# ZEB1 (Zinc finger E-box-binding homeobox 1), Homo sapiens

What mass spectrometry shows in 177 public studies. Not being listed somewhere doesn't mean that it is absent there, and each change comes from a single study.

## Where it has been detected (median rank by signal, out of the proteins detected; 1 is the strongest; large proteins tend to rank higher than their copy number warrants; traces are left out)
- SK-MEL-147 cells  no. 270 of 8000 (1 study)
- BLM cells  no. 270 of 7700 (1 study)
- LPS141 cells  no. 360 of 8200 (1 study)
- NCI-H2030 cells  no. 540 of 7900 (1 study)
- NCI-H1975 cells  no. 580 of 7900 (1 study)
- PNT1A cells  no. 1100 of 5300 (1 study)
- TIG-3 cells  no. 1400 of 6700 (1 study)
- HFFF-TERT fibroblasts (Homo sapiens with human cytomegalovirus)  no. 1800 of 5800 (1 study)
- skeletal muscle fibers  no. 1300 of 3200 (1 study)
- pancreas  no. 2000 of 6200 (1 study)
- RKO cells  no. 2100 of 7000 (5 studies, 1700 to 3000)
- UM-UC-3 cells  no. 1800 of 5200 (1 study)
- iPSC-derived neuronal cells  no. 2500 of 7600 (1 study)
- GSC456 glioblastoma stem cells  no. 2500 of 7000 (1 study)
- lung microvascular endothelial cells  no. 2000 of 4600 (1 study)
- D283 Med cells  no. 3200 of 9600 (1 study)
- fibroblasts (Homo sapiens with Murine respirovirus)  no. 2900 of 7300 (1 study)
- 1321N1 cells  no. 3500 of 11000 (1 study)
- mesenchymal stem cells  no. 2900 of 6900 (2 studies, 1600 to 4200)
- 1BR3-hTERT cells  no. 3000 of 7400 (1 study)
- SK-N-BE(2) cells (Homo sapiens with Human alphaherpesvirus 3)  no. 2600 of 5600 (1 study)
- T-ALL cells  no. 3100 of 7500 (1 study)
- LM2 cells  no. 3100 of 7400 (1 study)
- peripheral blood AML blasts  no. 2800 of 5500 (1 study)
- neural progenitor cells  no. 3100 of 6700 (2 studies, 2800 to 3400)
- Flp-In T-REx 293 cells  no. 3500 of 8300 (1 study)
- HFF-1 cells (Homo sapiens with Human betaherpesvirus 5)  no. 2700 of 5100 (1 study)
- peripheral blood leukemia cells  no. 2900 of 5500 (1 study)
- iPSC-derived neural cells  no. 3600 of 8300 (1 study)
- SK-N-BE(2) cells  no. 3200 of 6600 (2 studies, 2200 to 4200)
- dermal fibroblasts  no. 3000 of 5700 (4 studies, 2100 to 5800)
- SUM159PT cells  no. 3500 of 7200 (1 study)
- MOLT-4 cells  no. 3100 of 5600 (2 studies, 3000 to 3100)
- bone marrow mesenchymal stem cells  no. 3500 of 7100 (1 study)
- DKFZ-BT40 cells  no. 3100 of 5600 (1 study)
- SH-SY5Y cells  no. 4000 of 9400 (5 studies, 750 to 5400)
- fibroblasts  no. 3500 of 7000 (2 studies, 2800 to 4200)
- A375 cells  no. 3600 of 7400 (6 studies, 2100 to 6100)
- RC-K8 cells  no. 3800 of 7800 (1 study)
- A549 cells (Homo sapiens with Influenza A virus)  no. 3700 of 7100 (2 studies, 2900 to 4500)
- Jurkat cells  no. 3800 of 7500 (9 studies, middle half 2500 to 4800)
- A549 cells  no. 3800 of 7300 (2 studies, 3600 to 4000)
- HEK293 cells  no. 4100 of 8200 (7 studies, 2700 to 7200)
- cancer cell lines  no. 3800 of 7300 (1 study)
- AMO-1 cells  no. 3300 of 5300 (1 study)
- induced neurons  no. 4000 of 7800 (2 studies, 1800 to 6300)
- cerebral organoids  no. 3800 of 6800 (3 studies, 2500 to 4800)
- KBM-7 cells  no. 4000 of 7500 (1 study)
- U2OS cells  no. 4200 of 8000 (3 studies, 2600 to 6400)
- K029A cells  no. 3700 of 6300 (1 study)
- T-REx-293 cells  no. 3400 of 5200 (1 study)
- HT-1080 cells  no. 4400 of 8500 (2 studies, 3300 to 5500)
- HFFF-TERT fibroblasts (Homo sapiens with Human betaherpesvirus 5)  no. 3800 of 6200 (1 study)
- double-positive cells  no. 3700 of 5800 (1 study)
- MDA-MB-231 cells  no. 3900 of 6400 (7 studies, 1100 to 6400)
- medulloblastoma  no. 4300 of 7700 (2 studies, 3400 to 5100)
- NCI-H929 cells  no. 4500 of 8500 (1 study)
- hTERT RPE-1 cells  no. 4200 of 7100 (1 study)
- HT-29 cells  no. 4100 of 6800 (1 study)
- Hs 578T cells  no. 3800 of 5800 (1 study)
- PANC-1 cells  no. 4300 of 7600 (2 studies, 3300 to 5400)
- SW1990 cells  no. 4200 of 7000 (1 study)
- BT-549 cells  no. 4400 of 7500 (1 study)
- giant cell tumor of bone cells  no. 4200 of 7000 (1 study)
- HFF-1 cells  no. 4300 of 7200 (2 studies, 2800 to 5800)
- osteosarcoma cells  no. 4300 of 7100 (1 study)
- ovarian clear cell carcinoma cells  no. 4100 of 6100 (1 study)
- BE(2)-C cells  no. 4500 of 7400 (1 study)
- neurons  no. 4000 of 5800 (1 study)
- neural stem cells  no. 4800 of 8400 (2 studies, 4700 to 5000)
- HEK293T cells  no. 4700 of 7600 (9 studies, middle half 4000 to 5400)
- MIA PaCa-2 cells  no. 4200 of 6100 (2 studies, 4100 to 4300)
- NB1 cells  no. 4900 of 8300 (2 studies, 4500 to 5300)
- foreskin fibroblasts  no. 4600 of 7200 (1 study)
- fibroblasts (Homo sapiens with Human betaherpesvirus 5)  no. 4500 of 6900 (1 study)
- liver sinusoidal endothelial cells  no. 4600 of 6800 (1 study)
- CD4+ T cells  no. 4900 of 7700 (1 study)
- embryoid bodies  no. 4700 of 7200 (1 study)
- mesangial cells  no. 4600 of 6800 (1 study)
- HMy2.C1R cells  no. 4900 of 7700 (1 study)
- Flp-In 293 cells  no. 4900 of 7700 (1 study)
- ARPE-19 cells  no. 5100 of 8300 (1 study)
- HAP1 cells  no. 4800 of 7100 (3 studies, 4100 to 5900)
- medulloblastoma tumor  no. 5200 of 8300 (1 study)
- iPSC-derived astrocytes (Homo sapiens with JC polyomavirus)  no. 5000 of 7600 (1 study)
- JJN-3 cells  no. 5300 of 8400 (1 study)
- lentoid bodies  no. 5400 of 8700 (1 study)
- NALM-6 cells  no. 5300 of 8100 (1 study)
- HUVEC  no. 5400 of 8500 (3 studies, 4100 to 5600)
- aortic endothelial cells  no. 5500 of 8600 (1 study)
- brain endothelial cells  no. 5500 of 8500 (1 study)
- cholangiocytes  no. 5100 of 7500 (1 study)
- U-87 MG cells  no. 5200 of 7400 (1 study)
- head and neck squamous cell carcinoma tumor  no. 5800 of 9200 (1 study)
- cultured cancer cells  no. 5600 of 8300 (1 study)
- lung endothelial cells  no. 5700 of 8500 (1 study)
- kidney endothelial cells  no. 5800 of 8500 (1 study)
- OPM-2 cells  no. 5600 of 8100 (1 study)
- Huh7 cells  no. 7600 of 11000 (1 study)

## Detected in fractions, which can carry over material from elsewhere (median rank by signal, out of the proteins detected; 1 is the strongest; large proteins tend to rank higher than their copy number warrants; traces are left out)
- fibroblasts, nucleus  no. 1200 of 6600 (1 study)
- fibroblasts, nucleus (Homo sapiens with Murine respirovirus)  no. 1300 of 6600 (1 study)

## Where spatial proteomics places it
- nucleus  NCI-H1975 cells, NCI-H727 cells, HEK293 cells, iNeurons
- nucleoplasm  HEK293 cells

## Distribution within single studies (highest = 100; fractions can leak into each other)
- autonomic ganglia cancer cell lines 100, thyroid cancer cells 59, soft tissue cancer cell lines 57, central nervous system cancer cell lines 52, down to stomach cancer cell lines 6
- BT-549 cells 100, HCC1569 cells 10, HCC1187 cells 8, HCC1937 cells 7, down to MCF7 cells 5
- CAL-51 cells 100, MDA-MB-157 cells 63, HCC1143 cells 23, SUM149PT cells 17, down to MCF7 cells 6
- BT-549 cells 100, MDA-MB-231 cells 89, HCC1937 cells 25, MDA-MB-453 cells 24, down to HCC2157 cells 21
- RKO cells 100, HT-29 cells 32, induced pluripotent stem cells 13
- RPMI-7951 cells 100, A375 cells 38, SH-4 cells 12, SK-MEL-1 cells 10, down to SK-MEL-3 cells 1
- KARPAS-45 cells 100, DND-41 cells 92, MOLT-17 cells 88, HPB-ALL cells 85, down to SEM cells 9
- DND-41 cells 100, NALL-1 cells 90, ALL-SIL cells 86, KARPAS-45 cells 81, down to SEM cells 13
- U2OS cells 100, RPE1 cells 76, HEK293T cells 70, HCT116 cells 10
- SK-MEL-147 cells 100, Jurkat cells 98, BLM cells 96, LPS141 cells 78, down to NCI-H1975 cells 47
- fractions of neural stem cells: nucleus 100, whole 15, cytosol 9

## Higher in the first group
- embryoid bodies vs iPSCs, in embryoid bodies differentiated from human hi12 iPSCs vs human hi12 induced pluripotent stem cells: 5.2x (n=3)
- embryoid body differentiation vs undifferentiated stem cells, in embryoid bodies differentiated from human H9 embryonic stem cells vs human H9 embryonic stem cells: 2.2x (n=3)
- gefitinib-resistant HCC827/GR vs parental HCC827, in human HCC827 lung adenocarcinoma cells: quantified only in GR resistant (n=3)
- COX6B1 knockout vs wild type, in human HEK293 cells: 1.6x (n=3)
- MG132 (from 2 h after infection) vs no MG132, in vaccinia virus infection at 12 h, in human HFFF-TERT fibroblasts: 1.4x (n=3)
- day 1 vs day 0 of neuronal differentiation, in H9 human embryonic stem cells differentiating into induced neurons by NGN2 induction: 2x (n=2)
- day 2 vs day 0 of neuronal differentiation, in H9 human embryonic stem cells differentiating into induced neurons by NGN2 induction: 6x (n=2)
- day 4 vs day 0 of neuronal differentiation, in H9 human embryonic stem cells differentiating into induced neurons by NGN2 induction: 11x (n=2)
- day 6 vs day 0 of neuronal differentiation, in H9 human embryonic stem cells differentiating into induced neurons by NGN2 induction: 14x (n=2); this study has 3 more such comparisons
- day 3 of neuronal differentiation vs undifferentiated iPSCs, in human KOLF2.1J iPSCs differentiated into neurons in culture: 12000x (n=5)
- day 7 of neuronal differentiation vs undifferentiated iPSCs, in human KOLF2.1J iPSCs differentiated into neurons in culture: 6400x (n=5)
- day 10 of neuronal differentiation vs undifferentiated iPSCs, in human KOLF2.1J iPSCs differentiated into neurons in culture: 5900x (n=5)
- day 14 of neuronal differentiation vs undifferentiated iPSCs, in human KOLF2.1J iPSCs differentiated into neurons in culture: 4200x (n=5); this study has 2 more such comparisons
- day 3 vs day 0 of doxycycline-induced NGN3 differentiation, in human NGN3-inducible iPSC-derived neurons (NGN3m line) differentiated in culture: quantified only in Day 3 (n=3)
- erdafitinib-resistant vs parental, in human JMSU1 bladder cancer cells: 1.6x (n=3)
- chronic BRAF-inhibitor resistant vs parental, both DMSO-treated, in human K029A melanoma cells: 5.3x (n=3)
- stimulation (anti-CD3/CD28, IL-12, IL-18, 18 h) vs IL-2 only, in IL-2 expanded human MAIT cells isolated from blood and cultured: 1.5x (n=4)
- IGF1 supplementation vs none, day 5 of differentiation, in primary human myotubes differentiated in culture from skeletal muscle myoblasts in serum-free medium: 1.5x (n=4)
- day 10 vs day 1 of differentiation, with IGF1, in primary human myotubes differentiated in culture from skeletal muscle myoblasts in serum-free medium: 1.6x (n=4)
- IFN-γ (24 h) vs no IFN-γ, both with negative control siRNA, in human NCI-H1944 lung adenocarcinoma cells: 1.6x (n=3)
- IFN-γ (48 h) vs no IFN-γ, both with negative control siRNA, in human NCI-H1944 lung adenocarcinoma cells: 1.5x (n=3)
- IFN-γ (24 h) vs no IFN-γ, both with PTP4A1 siRNA, in human NCI-H1944 lung adenocarcinoma cells: 1.5x (n=3)
- IFN-γ (48 h) vs no IFN-γ, both with PTP4A1 siRNA, in human NCI-H1944 lung adenocarcinoma cells: 1.3x (n=3)
- ATG9A knockout vs sgGAL4 control, in human OVCAR-8 ovarian cancer cells: 1.7x (n=3)
- enlarged cells vs contact-inhibited cells, both in palbociclib for 6 days, in human RPE1 cells arrested in G1 with palbociclib: 1.3x (n=3)
- 500 nM decitabine vs untreated, in human SKOV3-IP1 ovarian cancer cells: 2.4x (n=3)
- tRNALeu(TAA) transfection vs no tRNA, both with 100 nM camptothecin, in human TOV-112D ovarian cancer cells treated with transfection reagent: 1.9x (n=3)

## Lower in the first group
- vemurafenib (24 h) vs untreated, in human A375 melanoma cells: 1.7x (n=3)
- riboflavin-deficient vs 1 µM riboflavin medium, 144 h, in human A375 melanoma cells: 1.6x (n=5)
- bleomycin (60 ug/mL, 72 h) vs DMSO control, in human A549 lung adenocarcinoma cells: 1.7x (n=5)
- FBL knockdown vs scrambled control, 96 h, in cultured human cells: 1.3x (n=3)
- hypoxia (1% O2, 1 week) vs normoxia (21% O2), in human HEK293 wild-type cells: 2.3x (n=3)
- 14 days on 3D PDMS scaffolds vs day 0, in CD34-positive hematopoietic stem cells from mobilized peripheral blood of healthy donors, expanded in vitro: 2x (n=4)
- HCMV infection (72 h) vs mock, in ZAP knockout cells, in human HFF-1 foreskin fibroblasts: 2.5x (n=4)
- Inflachromene (5 days) vs untreated, in proliferative early-passage human IMR90 lung fibroblasts: 2.1x (n=3)
- DMAG-17 (3 days) vs untreated, in proliferative early-passage human IMR90 lung fibroblasts: 1.7x (n=3)
- iPSC 201B7 vs parental dermal fibroblasts, in human induced pluripotent stem cells 201B7 vs human dermal fibroblasts HDF1388 in culture: quantified only in Fibroblasts (n=3)
- activation for 18 h vs unstimulated, in human Jurkat T cells: 1.6x (n=3)
- palbociclib (7 days) vs DMSO, in serum-containing medium, in human MDA-MB-231 breast cancer cells: 2x (n=2)
- palbociclib (7 days) vs DMSO, serum-free medium for the last 24 h, in human MDA-MB-231 breast cancer cells: 2.1x (n=3)
- day 3 vs day 0 of neuronal induction, 3D culture, in human ReNcell neural stem cells differentiated into neurons: 1.4x (n=2)
- day 8 vs day 0 of neuronal induction, 3D culture, in human ReNcell neural stem cells differentiated into neurons: 2x (n=2)
- day 18 vs day 0 of neuronal induction, 3D culture, in human ReNcell neural stem cells differentiated into neurons: 2.5x (n=2)
- differentiation for 10 days vs undifferentiated, wild type, in human SH-SY5Y neuroblastoma cells: 1.8x (n=3)
- day 90 vs day 60, in intact dorsal forebrain-enriched telencephalic organoids grown from human H9 embryonic stem cells: 1.4x (n=3)
- H2O2 (60 min) vs untreated, in chromatin fraction of human U2OS cells: 1.6x (n=4)
- etoposide-resistant WERI-ETOR vs parental WERI-RB1, in human WERI-RB1 retinoblastoma cells: 3x (n=5)

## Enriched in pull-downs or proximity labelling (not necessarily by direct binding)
- EZH1 pull-down vs IgG control, cycling cells, in anti-EZH1 pull-downs from human fibroblasts vs anti-IgG pull-downs from human fibroblasts: quantified only in Cycling EZH1 (n=3)
- METTL3-BirA* (C-terminal) pull-down vs BirA* alone, in streptavidin BioID pull-downs from human HEK293 T-REx Flp-In cells: 2.5x (n=4)
- HDAC1-FLAG pull-down vs control pull-down, in anti-FLAG pull-downs from human HAP1 cells: quantified only in HDAC1-FLAG (n=3)
- INTS13 C-terminal deletion pull-down vs GFP control, normal growth, in tandem affinity purifications from human HEK Flp-In cells: quantified only in INTS13 normal (n=4)
- INTS13 C-terminal deletion pull-down vs GFP control, EGF stimulation, in tandem affinity purifications from human HEK Flp-In cells: quantified only in INTS13 EGF (n=4)
- INTS13 C-terminal deletion pull-down vs GFP control, heat stress, in tandem affinity purifications from human HEK Flp-In cells: quantified only in INTS13 heat (n=4)
- BirA*-PHF21A pull-down vs BirA*-NLS, in streptavidin pull-downs from human HEK293T cells transiently expressing BirA* fusion proteins: 6x (n=3)
- TRMT112-BirA* pull-down vs BirA* alone, in BioID streptavidin pull-downs from human HEK293T cells: 3.9x (n=5)
- lysosomal APEX2 (LAMP1) vs cytosolic APEX2 (NES), in streptavidin pull-downs of APEX2-biotinylated proteins from human HEK293T cells: 2.5x (n=3)
- anti-ER pull-down vs rabbit IgG, both DMSO-treated, in RIME pull-downs from human MCF7 cells: 4.3x (n=4)
- anti-ER pull-down vs rabbit IgG, both Nutlin-treated, in RIME pull-downs from human MCF7 cells: 5.1x (n=4)
- IRF9-TurboID vs TurboID-GFP, both with IFN-α2 for 20 min, in streptavidin pull-downs of biotinylated proteins from human MRC-5/hTERT lung fibroblasts expressing TurboID fusions: quantified only in IRF9 20 min (n=3)
- anti-SUMO2/3 IP vs control IgG IP, in wild-type cells, in immunoprecipitates from human U2OS cells: quantified only in WT SUMO2/3 IP (n=3)

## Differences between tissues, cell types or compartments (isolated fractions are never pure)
- nuclear vs cytoplasmic fraction, mock-infected, in Homo sapiens foreskin fibroblasts: quantified only in Nucleus mock (n=3)
- nucleus vs whole cell input, in human neural stem cells: 5.4x higher (n=4)
- nucleus vs cytosol, in human neural stem cells: 7.8x higher (n=4)
- hSYN1::dTomato+ neurons vs SOX2::EGFP+ progenitors at day 60, in Homo sapiens: 3x lower (n=3)
- hSYN1::dTomato+ neurons vs SOX2::EGFP+ progenitors at day 90, in Homo sapiens: 2.7x lower (n=3)
- hSYN1::dTomato+ neurons vs SOX2::EGFP+ progenitors at day 120, in Homo sapiens: 3.5x lower (n=3)
- RKO cells vs iPSCs, in Homo sapiens: 7.5x higher (n=3)

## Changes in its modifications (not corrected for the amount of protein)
- K958 acetylation (P37275): HDAC3 knockout with catalytically inactive HDAC3 vs wild type, in human HAP1 cells: 1.3x higher (n=3)
- S31 phosphorylation (P37275): CT45 siRNA vs control siRNA, carboplatin, in human 59M ovarian cancer cells: 2.1x higher (n=4)
- S312 phosphorylation (P37275): 2 µM rosiglitazone vs solvent control, in differentiated human SGBS adipocytes at day 12: 4.6x lower (n=4)
- S313 phosphorylation (P37275): copanlisib (24 h) vs vehicle control (24 h), in human pancreatic ductal adenocarcinoma cells: 1.9x higher (n=3)
- S313 phosphorylation (P37275): copanlisib plus subasumstat (24 h) vs vehicle control (24 h), in human pancreatic ductal adenocarcinoma cells: 1.7x higher (n=3)
- S322 phosphorylation (P37275): 2 µM rosiglitazone vs solvent control, in differentiated human SGBS adipocytes at day 12: 6.6x lower (n=4)
- S322 phosphorylation (P37275): differentiated adipocytes (solvent) vs preadipocytes, in differentiated human SGBS adipocytes at day 12 vs human SGBS preadipocytes: 3.4x higher (n=4)
- S33 phosphorylation (P37275): CT45 siRNA vs control siRNA, carboplatin, in human 59M ovarian cancer cells: 2.1x higher (n=4)
- S342 phosphorylation (P37275): 10% serum (10 min) vs untreated, in human ML-1 cells: 13x higher (n=4)
- S583 phosphorylation (P37275): 10 µM ALGERNON (72 h) vs untreated, in human U251 glioblastoma cells: 1.7x higher (n=4)
- S645 phosphorylation (P37275): CT45 siRNA vs control siRNA, carboplatin, in human 59M ovarian cancer cells: 1.9x higher (n=4)
- S646 phosphorylation (P37275): HBSS starvation (1 h) vs fed DMEM, in human A549 cells: 2.1x lower (n=6)
- S646 phosphorylation (P37275): MRTX1257 (24 h) vs DMSO, in human MIA PaCa-2 pancreatic cancer cells: 1.4x higher (n=4)
- S646 phosphorylation (P37275): 2 µM rosiglitazone vs solvent control, in differentiated human SGBS adipocytes at day 12: quantified only in solvent (n=4)
- S646 phosphorylation (P37275): differentiated adipocytes (solvent) vs preadipocytes, in differentiated human SGBS adipocytes at day 12 vs human SGBS preadipocytes: 5.9x higher (n=4)
- S679 phosphorylation (P37275): 10% serum (10 min) vs untreated, in human cardiac myocytes (HCM) in culture: 1.7x higher (n=4)
- S679 phosphorylation (P37275): MRTX1257 (24 h) vs DMSO, in human MIA PaCa-2 pancreatic cancer cells: 1.9x lower (n=4)
- S679 phosphorylation (P37275): DYRK1B-SFB overexpression (doxycycline, 36 h) vs DYRK1B control line, in human RPE1 epithelial cells: 1.6x lower (n=2)
- S679 phosphorylation (P37275): DYRK1A(WT)-SFB overexpression vs parental, in human RPE-1 retinal pigment epithelial cells: 1.9x lower (n=4)
- S679 phosphorylation (P37275): kinase-dead DYRK1A(K188R)-SFB vs wild-type DYRK1A-SFB overexpression, in human RPE-1 retinal pigment epithelial cells: 1.6x higher (n=4)
- S679 phosphorylation (P37275): 10 µM ALGERNON (72 h) vs untreated, in human U251 glioblastoma cells: 1.8x higher (n=4)
- T702 phosphorylation (P37275): 10% serum (10 min) vs untreated, in human cardiac myocytes (HCM) in culture: 1.9x lower (n=4)
- Y843 phosphorylation (P37275): 10% serum (10 min) vs untreated, in human cardiac myocytes (HCM) in culture: 12x lower (n=4)